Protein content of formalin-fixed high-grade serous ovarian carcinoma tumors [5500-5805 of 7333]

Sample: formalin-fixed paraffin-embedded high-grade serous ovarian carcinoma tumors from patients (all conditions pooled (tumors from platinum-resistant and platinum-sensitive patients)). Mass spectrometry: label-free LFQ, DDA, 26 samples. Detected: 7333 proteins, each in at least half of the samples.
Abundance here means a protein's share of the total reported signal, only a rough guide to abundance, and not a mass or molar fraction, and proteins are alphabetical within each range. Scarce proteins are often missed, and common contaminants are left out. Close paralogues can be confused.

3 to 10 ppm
ABAT; ABL1; ACE; ADAM9; ADAMTSL1; ADGRG1; ADGRG2; ADH1C; AGTPBP1; AHCYL2.
AIFM2; AKR1D1; AKTIP; ALG11; ALG8; AMACR; ANAPC2; ANKRD27; AOC1; AP3M2.
APLF; APOBEC3G; ARHGAP26; ARHGEF6; ARSB; ATL1; ATP2B3; BBOX1; BRD1; BRD8.
BRPF1; C4BPB; CADM3; CANT1; CAPN5; CAPN7; CCDC90B; CD40; CD93; CD99L2.
CDC123; CDH3; CDK16; CEP131; CFHR2; CHM; CHPF; CLASRP; CLEC16A; CLN6.
CMC2; COA7; COL10A1; COQ3; COX15; CPN2; CROT; CSNK1E; CTNNBIP1; CUEDC2.
CWF19L2; CXCL12; CXXC5; DAXX; DCDC2; DCLK1; DDB2; DDX28; DENND3; DHX35.
DHX58; DIP2A; DLGAP5; DNAJC21; DTNBP1; DUS3L; ELP4; EP300; EPC1; ERC2.
ERCC5; ERF; ERG28; ESS2; FAM117B; FARP2; FBXL8; FBXO21; FBXW11/BTRC; FGL2.
FMNL3; FOXJ3; GALNT4; GATC; GDE1; GEMIN7; GGT1/GGT3P/GGT2P; GID8; GIGYF1; GNG2.
GRAMD1A; GSKIP; GTPBP10; HAAO; HAUS6; HELZ; HSPA4L; IDO1; IFRD2; IGHM.
IGHV3-35; IGKC; IGKV1-17; IGLC7; IGLL5; IGSF9; IMPA2; INA; INSR; IRAK1.
ITGAL; ITM2C; KHDC4; KLK6; KMT2D; LGALSL; LRP1B; LRRC41; LYRM2; MANBAL.
MAP3K20; MAP3K4; MAP3K7; MAPK8; MAPRE3; MARS2; MBOAT1; MCFD2; MCRS1; ME3.
MED18; MED25; MED29; MED4; MED6; MEST; METTL15; METTL17; MFAP4; MLLT1.
MOCS2; MRM1; MRPL34; MRPL51; MT-ATP8; MTCL2; MTHFR; MTMR14; MTMR6; MTMR9.
MTX3; NBEA; NCOA6; NEDD4L; NFATC2IP; NFRKB; NKTR; NMNAT3; NOL3; NOPCHAP1.
NOTCH2; NPL; NPR1; NR2F2/NR2F1; NSL1; NSMCE2; NUDT14; NUDT4; OTUD1; P3H2.
PALMD; PARG; PDF; PDK2; PECR; PEX16; PEX3; PEX6; PIAS2; PIAS4.
PIEZO1; PIGO; PLSCR3; PODN; POGLUT2; POLD3; POLR2F; POP7; PPM1H; PRIM1.
PRKCE/PRKCH; PRKCG; PROCR; PRXL2B; PTDSS1; PTDSS2; PTGES; PTGR3; PTK2B; RABL2A/RABL2B.
RASA2; RB1CC1; RBMX2; RBSN; RHBDD2; RHBDF2; RIOK1; RNF126; RNF220; ROR2.
RPAP1; RPP40; RSAD2; RSBN1; RTL8C/RTL8B/RTL8A; RYBP; SAAL1; SALL2; SAMD9L; SCIN.
SELENOI; SEPTIN3; SERPINE1; SETD7; SIPA1L3; SIRT3; SLC20A2; SLC25A19; SLC41A3; SMG6.
SOAT1; SPC24; SPECC1L; SRPX2; SRXN1; STEAP3; STON1; SURF2; SYNE3; TAB2.
TARBP2; TBC1D10A; TCEA3; TCP11L1; TDP2; TEP1; TGFBRAP1; TIMELESS; TIMM10B; TLE5.
TMEM9; TNRC6B; TOE1; TOM1L1; TRAPPC1; TRAPPC11; TRIM2; TRIM32; TRIM65; TRMT2A.
TRPT1; TSEN34; TTC19; TUBGCP6; TUT1; TXNDC15; UBN2; UCK2; UGGT2; UHRF1.
UIMC1; USP13; USP25; USP40; UTP23; VPS37A; VPS72; VRK2; VRK3; WDR35.
WDR59; WDR7; XIAP; XPNPEP3; ZBTB10; ZBTB8OS; ZC3H7A; ZC3H7B; ZFAND1; ZFYVE26.
ZNF217; ZNF280C; ZNF618; ZNF830; ZNHIT2; ZSCAN18.